## Protein changes in sugarcane SP80-3280 callus between 7 and 14 days of 2,4-D induction [1-154 of 309]

Slices of immature leaf roll from sugarcane cultivar SP80-3280 were cultured in the dark on medium with 10 µM of the synthetic auxin 2,4-D. Tissue harvested after 14 days is compared with tissue harvested after 7 days, as the explants progress toward embryogenic callus.

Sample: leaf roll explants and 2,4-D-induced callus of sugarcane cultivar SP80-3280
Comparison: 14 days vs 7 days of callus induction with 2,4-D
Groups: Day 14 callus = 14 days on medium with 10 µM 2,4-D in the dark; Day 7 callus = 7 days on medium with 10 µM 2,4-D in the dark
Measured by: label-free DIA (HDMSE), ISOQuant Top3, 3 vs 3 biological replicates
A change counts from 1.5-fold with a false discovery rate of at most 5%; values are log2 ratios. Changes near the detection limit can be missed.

Of 1748 proteins tested, 129 were higher and 180 lower in “Day 14 callus” than in “Day 7 callus”.

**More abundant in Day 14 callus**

| Id | Name | Log2 ratio | Replicates agreeing |
| --- | --- | --- | --- |
| Sspon.02G0002640-1A | peroxidase 2-like | +4.0 | 3/3 |
| Sspon.02G0002610-2B | Peroxidase 2 | +3.9 | 3/3 |
| Sspon.01G0060870-1D | Peroxidase 2 | +3.7 | 3/3 |
| Sspon.08G0009190-4D | peroxidase 1-like | +3.4 | 3/3 |
| Sspon.07G0010420-1A | superoxide dismutase | +3.4 | 3/3 |
| Sspon.07G0012310-1A | cysteine-rich repeat secretory protein 55 | +3.1 | 3/3 |
| Sspon.06G0016210-2C | DJ-1 protein homolog E-like | +2.6 | 3/3 |
| Sspon.01G0020780-1A | cinnamoyl-CoA reductase 1-like | +2.6 | 3/3 |
| Sspon.02G0052850-1C | patatin-like protein 1 | +2.4 | 3/3 |
| Sspon.08G0003190-2B | cysteine protease Mir1 | +2.4 | 3/3 |
| Sspon.08G0019340-1B | probable GDP-L-fucose synthase 1 | +2.4 | 3/3 |
| Sspon.05G0006570-4D | elicitor-responsive protein 3 | +2.3 | 3/3 |
| Sspon.01G0014180-1A | expansin 92 | +2.3 | 3/3 |
| Sspon.03G0009210-1A | ubiquitin-conjugating enzyme E2 36 | +2.1 | 3/3 |
| Sspon.06G0007580-2B | pyrophosphate--fructose 6-phosphate 1-phosphotransferase subunit alpha-like | +2.1 | 3/3 |
| Sspon.06G0006110-1A | HMG-Y-related protein A | +2.1 | 3/3 |
| Sspon.01G0010500-1A | peroxidase 2 | +2.1 | 3/3 |
| Sspon.07G0004680-2C | probable indole-3-acetic acid-amido synthetase GH3.4 | +2.0 | 3/3 |
| Sspon.03G0040520-1C | polyphenol oxidase, chloroplastic | +2.0 | 3/3 |
| Sspon.03G0017970-1A | 40S ribosomal protein S5 | +1.9 | 3/3 |
| Sspon.07G0008260-1A | pyruvate orthophosphate dikinase | +1.8 | 3/3 |
| Sspon.07G0017570-1A | V-type proton ATPase subunit C | +1.8 | 3/3 |
| Sspon.04G0009480-1A | ras-related protein Rab-2-B-like | +1.7 | 3/3 |
| Sspon.05G0005760-2B | expansin-B15-like isoform X2 | +1.7 | 3/3 |
| Sspon.04G0004700-2B | transmembrane 9 superfamily member 12-like | +1.6 | 3/3 |
| Sspon.05G0016310-1A | xylanase inhibitor protein 1-like | +1.6 | 3/3 |
| Sspon.08G0010800-1A | Pyrophosphate--fructose 6-phosphate 1-phosphotransferase subunit beta | +1.6 | 3/3 |
| Sspon.06G0016170-1P | GDP-mannose 3,5-epimerase 2 | +1.6 | 3/3 |
| Sspon.08G0015940-3D | GDP-mannose 4,6 dehydratase 1-like | +1.6 | 3/3 |
| Sspon.08G0009200-3C | peroxidase 1-like | +1.6 | 3/3 |
| Sspon.04G0025740-1B | copper transport protein ATX1-like isoform X2 | +1.5 | 3/3 |
| Sspon.04G0011700-1A | peroxidase 2-like | +1.5 | 3/3 |
| Sspon.02G0023390-2P | 60S ribosomal protein L4-1 | +1.5 | 3/3 |
| Sspon.08G0001950-1A | Delta-aminolevulinic acid dehydratase, chloroplastic | +1.4 | 3/3 |
| Sspon.08G0003790-3C | putative alpha-glucosidase | +1.4 | 3/3 |
| Sspon.05G0016310-1P | xylanase inhibitor protein 1-like | +1.3 | 3/3 |
| Sspon.01G0042790-2C | Alanine aminotransferase 2 | +1.3 | 3/3 |
| Sspon.04G0017360-1A | glyceraldehyde-3-phosphate dehydrogenase, cytosolic | +1.3 | 3/3 |
| Sspon.07G0016560-1A | stem-specific protein TSJT1-like | +1.3 | 3/3 |
| Sspon.01G0006740-1A | 40S ribosomal protein S3a | +1.3 | 3/3 |
| Sspon.05G0005760-3D | expansin-B15-like isoform X2 | +1.2 | 3/3 |
| Sspon.08G0024680-1P | chitinase | +1.2 | 3/3 |
| Sspon.05G0030370-1B | 40S ribosomal protein S16 | +1.2 | 3/3 |
| Sspon.06G0017120-2C | patatin-like protein 1 | +1.2 | 3/3 |
| Sspon.06G0032670-1C | zerumbone synthase-like | +1.2 | 3/3 |
| Sspon.04G0021450-2P | inactive leucine-rich repeat receptor-like serine/threonine-protein kinase At1g60630 | +1.2 | 3/3 |
| Sspon.08G0014060-2B | protein disulfide isomerase-like 1-5 | +1.1 | 3/3 |
| Sspon.04G0011700-2D | peroxidase 2-like | +1.1 | 3/3 |
| Sspon.06G0003710-4D | sorbitol dehydrogenase | +1.1 | 3/3 |
| Sspon.03G0006890-1A | ATP-dependent 6-phosphofructokinase 6-like | +1.1 | 3/3 |
| Sspon.03G0027150-2C | chitinase CLP-like | +1.1 | 3/3 |

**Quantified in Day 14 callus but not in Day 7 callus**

| Id | Name | Replicates detected |
| --- | --- | --- |
| Sspon.08G0023250-1B | Histone H2A/H2B/H3 | 3/3 |
| Sspon.08G0001270-2B | endoplasmin homolog | 3/3 |
| Sspon.04G0014380-1A | Phosphoenolpyruvate carboxylase isoform 1 | 3/3 |
| Sspon.07G0027520-2P | root cap protein 1 precursor | 3/3 |
| Sspon.07G0020390-1A | disease resistance protein RGA2-like isoform X1 | 3/3 |
| Sspon.03G0039270-1C | polyubiquitin 10 | 3/3 |
| Sspon.06G0008680-2C | achilleol B synthase | 3/3 |
| Sspon.02G0007160-1A | NAD-dependent malic enzyme 62 kDa isoform, mitochondrial-like | 3/3 |
| Sspon.05G0011060-1A | protein disulfide isomerase-like 1-2 | 3/3 |
| Sspon.03G0032440-3D | probable aldo-keto reductase 1 | 3/3 |
| Sspon.01G0022650-1A | lysine--tRNA ligase | 3/3 |
| Sspon.01G0026870-1A | glutamine synthetase root isozyme 2 | 3/3 |
| Sspon.08G0003790-4D | putative alpha-glucosidase | 3/3 |
| Sspon.08G0022500-3D | auxin response factor 16 isoform X1 | 3/3 |
| Sspon.01G0017080-1A | ras-related protein Rab11D-like | 3/3 |
| Sspon.03G0015030-2C | peroxidase 1-like | 3/3 |
| Sspon.03G0013850-2B | protein usf | 3/3 |
| Sspon.04G0015280-1P | coatomer subunit beta'-2-like isoform X1 | 3/3 |
| Sspon.02G0048450-1C | probable aldo-keto reductase 2 | 3/3 |

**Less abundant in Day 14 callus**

| Gene or accession | Name | Log2 ratio | Replicates agreeing |
| --- | --- | --- | --- |
| Sspon.01G0032460-1A | Late embryogenesis abundant protein group 2 | -3.1 | 3/3 |
| Sspon.07G0018170-1A | non-specific lipid-transfer protein 3-like | -2.7 | 3/3 |
| Sspon.01G0030800-1A | predicted protein | -2.6 | 3/3 |
| Sspon.07G0028840-1B | phospholipid transfer protein 1 | -2.5 | 3/3 |
| Sspon.05G0029720-1B | RNA-binding protein FUS | -2.5 | 3/3 |
| Sspon.05G0015190-3C | arginase 1, mitochondrial | -2.4 | 3/3 |
| Sspon.08G0000620-4D | DNA-binding protein MNB1B | -2.3 | 3/3 |
| Sspon.07G0028890-1B | stem-specific protein TSJT1-like | -2.1 | 3/3 |
| Sspon.06G0010980-2B | caffeic acid 3-O-Methyltransferase | -2.0 | 3/3 |
| Sspon.07G0018180-1A | phospholipid transfer protein 1 | -2.0 | 3/3 |
| Sspon.04G0012520-1A | cytochrome P450 CYP73A100-like | -1.9 | 3/3 |
| Sspon.01G0047020-1B | basic blue protein-like | -1.9 | 2/2 |
| Sspon.03G0020730-3D | probable histone H2B.1 | -1.8 | 3/3 |
| Sspon.02G0006060-2B | beta-amylase | -1.8 | 3/3 |
| Sspon.01G0009830-2B | superoxide dismutase | -1.7 | 3/3 |
| Sspon.08G0012040-1A | lysM domain-containing GPI-anchored protein LYP6-like | -1.7 | 3/3 |
| Sspon.07G0030850-1C | soluble inorganic pyrophosphatase-like | -1.7 | 3/3 |
| Sspon.03G0014960-1A | dihydrolipoyl dehydrogenase 1, mitochondrial | -1.5 | 3/3 |
| Sspon.06G0012140-2D | UDP-glucose:2-hydroxyflavanone C-glucosyltransferase | -1.5 | 3/3 |
| Sspon.04G0016410-1A | cinnamyl alcohol dehydrogenase | -1.5 | 2/2 |
| Sspon.01G0009760-4D | Nascent polypeptide-associated complex alpha subunit-like protein | -1.5 | 3/3 |
| Sspon.08G0001270-3C | endoplasmin homolog | -1.5 | 3/3 |
| Sspon.04G0023800-1B | probable phospholipid hydroperoxide glutathione peroxidase | -1.4 | 3/3 |
| Sspon.02G0021670-4D | ricin-like | -1.4 | 3/3 |
| Sspon.02G0021670-1A | ricin-like | -1.4 | 3/3 |
| Sspon.02G0001850-1A | Aspartyl protease 25 | -1.4 | 3/3 |
| Sspon.01G0032830-2B | glutathione S-transferase GSTF2 | -1.4 | 3/3 |
| Sspon.05G0009290-3D | glycerophosphodiester phosphodiesterase GDPDL3 | -1.4 | 3/3 |
| Sspon.04G0005750-1A | 60S ribosomal protein L12-1 | -1.4 | 3/3 |
| Sspon.05G0022560-1B | Pathogenesis-related protein 1 | -1.4 | 3/3 |
| Sspon.01G0047160-1B | Semi-active E176Q mutant of rice BGlu1, a plant exoglucanase/beta-glucosidase | -1.4 | 3/3 |
| Sspon.08G0001730-3C | 60S ribosomal protein L30 | -1.4 | 3/3 |
| Sspon.01G0004910-2D | Ras-related protein Rab11D | -1.3 | 3/3 |
| Sspon.03G0015960-1A | Structure of recombinant cardosin B from Cynara cardunculus | -1.3 | 3/3 |
| Sspon.07G0018380-1A | stress-response A/B barrel domain-containing protein At5g22580-like | -1.3 | 3/3 |
| Sspon.06G0010980-1A | caffeic acid 3-O-methyltransferase | -1.3 | 3/3 |
| Sspon.03G0042170-2D | 1-aminocyclopropane-1-carboxylate oxidase 1 | -1.3 | 3/3 |
| Sspon.03G0011640-1A | probable inactive receptor kinase At2g26730 | -1.3 | 3/3 |
| Sspon.01G0002000-2D | glutathione S-transferase F8, chloroplastic-like | -1.3 | 3/3 |
| Sspon.07G0005360-1A | 60S ribosomal protein L30 | -1.2 | 3/3 |
| Sspon.01G0052990-1P | villin-2 | -1.2 | 3/3 |
| Sspon.08G0000910-2C | chitinase | -1.2 | 3/3 |
| Sspon.06G0014980-3C | probable xyloglucan endotransglucosylase/hydrolase | -1.2 | 3/3 |
| Sspon.07G0025830-1B | germin-like protein 8-14 | -1.2 | 3/3 |
| Sspon.05G0030020-3D | stem-specific protein TSJT1-like | -1.1 | 3/3 |
| Sspon.05G0009630-2B | MLP-like protein 423 | -1.1 | 3/3 |
| Sspon.05G0012830-1A | 4-sulfomuconolactone hydrolase | -1.1 | 3/3 |
| Sspon.08G0011710-3D | alternative NAD(P)H-ubiquinone oxidoreductase C1, chloroplastic/mitochondrial isoform X1 | -1.1 | 3/3 |
| Sspon.08G0011550-3T | 12-oxophytodienoate reductase 1-like | -1.1 | 3/3 |
| Sspon.08G0030590-1D | aspartyl protease family protein At5g10770 | -1.1 | 3/3 |

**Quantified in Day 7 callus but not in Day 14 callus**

| Id | Protein | Replicates detected |
| --- | --- | --- |
| Sspon.03G0017970-2B | Monocopper oxidase-like protein SKU5 | 3/3 |
| Sspon.02G0011960-1A | Complex of Hsp90 N-terminal and Sgt1 CS domain | 3/3 |
| Sspon.07G0028580-2C | 40S ribosomal protein S16 | 3/3 |
| Sspon.06G0009170-2B | 26S proteasome non-ATPase regulatory subunit 8 homolog A | 3/3 |
| Sspon.01G0019080-1P | chaperonin CPN60-1, mitochondrial-like | 3/3 |
| Sspon.03G0009210-1P | ubiquitin-conjugating enzyme E2 36 | 3/3 |
| Sspon.04G0013260-2B | plasma membrane-associated cation-binding protein 1 | 3/3 |
| Sspon.05G0025240-2C | ras-related protein Rab-2-B | 3/3 |
| Sspon.01G0046680-1B | Alba DNA/RNA-binding protein | 3/3 |
| Sspon.01G0047520-2D | splicing factor 3B subunit 6-like protein | 3/3 |
| Sspon.01G0004730-3D | aspartyl protease 25 | 3/3 |
| Sspon.05G0022060-1B | Peroxidase 16 | 3/3 |
| Sspon.07G0034060-1P | Crystal structure of the Sorghum bicolor dhurrinase 1 | 3/3 |
| Sspon.08G0001430-2D | ras-related protein RABA3-like | 3/3 |
| Sspon.08G0025750-1C | Glyceraldehyde-3-phosphate dehydrogenase GAPCP1 chloroplastic | 3/3 |
| Sspon.04G0015030-2B | aminopeptidase M1-A | 3/3 |
| Sspon.07G0012950-3C | Histidine--tRNA ligase, cytoplasmic | 3/3 |
| Sspon.02G0019880-2B | photosystem I reaction center subunit IV A | 3/3 |
| Sspon.07G0016410-1A | Photosynthetic NDH subunit of lumenal location 5, chloroplastic | 3/3 |
| Sspon.08G0016550-2P | probable aldo-keto reductase 2 | 3/3 |
| Sspon.02G0001040-1T | Peroxidase 42 | 3/3 |
| Sspon.04G0022540-2D | pyrophosphate--fructose 6-phosphate 1-phosphotransferase subunit beta-like | 3/3 |
| Sspon.04G0017720-3P | early nodulin-like protein 2 | 3/3 |
| Sspon.03G0005860-2D | UDP-arabinopyranose mutase 1-like | 3/3 |
| Sspon.07G0018110-1A | probable chalcone--flavonone isomerase 3 | 3/3 |
| Sspon.03G0009080-2P | glutamate synthase 2 | 3/3 |
| Sspon.04G0014930-1P | elongation factor 1-gamma 3 | 3/3 |
| Sspon.03G0019530-1P | alpha-xylosidase 1-like | 3/3 |
| Sspon.04G0008060-1A | phenylalanine ammonia-lyase | 3/3 |
| Sspon.02G0002490-1A | peroxidase 2-like | 3/3 |
| Sspon.05G0029660-1B | Clathrin, heavy chain | 3/3 |
| Sspon.04G0012140-4D | GDSL esterase/lipase | 3/3 |
| Sspon.03G0009350-4D | ras-related protein RABA1f | 3/3 |
| Sspon.05G0009630-1A | MLP-like protein 423 | 3/3 |

Several class III peroxidases rise about 11- to 16-fold, together with a superoxide dismutase and expansins. The auxin-conjugating GH3 enzymes GH3.4 and GH3.8 also increase; their genes are classic auxin-responsive genes. Several phenylpropanoid and lignin enzymes decline, including caffeic acid O-methyltransferase, cinnamate 4-hydroxylase (CYP73A), cinnamyl alcohol dehydrogenase and phenylalanine ammonia-lyase, though cinnamoyl-CoA reductase 1-like rises. A late embryogenesis abundant protein and lipid transfer proteins also decline.